**I1LY02 – Serine aminopeptidase S33 domain-containing protein, Glycine max**

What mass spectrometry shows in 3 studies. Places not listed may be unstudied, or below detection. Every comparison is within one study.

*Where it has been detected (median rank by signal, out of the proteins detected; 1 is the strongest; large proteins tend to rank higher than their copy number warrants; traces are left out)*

- leaf | #2500 of 7200 (1 study)
- seed | #2200 of 3500 (1 study)
- alternative protein food | #2800 of 4300 (1 study)